Peptidylprolyl isomerase (RHTO_06384) in Rhodotorula toruloides

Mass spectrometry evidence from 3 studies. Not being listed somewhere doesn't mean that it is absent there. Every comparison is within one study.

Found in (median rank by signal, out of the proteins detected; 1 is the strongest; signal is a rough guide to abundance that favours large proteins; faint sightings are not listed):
- cultured cells: rank 180 of 2800 (3 studies, 150 to 1000)

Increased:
- Rhodotorula toruloides CBS 14 cells grown in batch bioreactor cultures under nitrogen limitation; xylose vs glucose as sole carbon source: 6.8× (n=3)

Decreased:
- Rhodotorula toruloides CCT 7815 cells grown in batch bioreactors in chemically defined mineral medium; xylose vs glucose as carbon source, exponential phase: 9× (n=2)